== DNPEP, Aspartyl aminopeptidase, Oryctolagus cuniculus [G1T3E6] ==

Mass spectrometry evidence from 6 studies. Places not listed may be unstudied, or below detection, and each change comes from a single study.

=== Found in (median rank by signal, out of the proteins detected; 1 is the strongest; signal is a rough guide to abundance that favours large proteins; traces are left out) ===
seminal plasma; #150 of 460 (1 study)
liver (Oryctolagus cuniculus with Rabbit haemorrhagic disease virus); #420 of 1200 (1 study)
liver; #380 of 800 (3 studies, 370 to 640)
heart left ventricle; #1100 of 4300 (1 study)

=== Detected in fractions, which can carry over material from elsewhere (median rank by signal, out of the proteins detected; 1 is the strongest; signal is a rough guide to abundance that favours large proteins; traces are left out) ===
sperm, membranes; #75 of 680 (1 study)
brain, extracellular vesicles; #150 of 1600 (1 study)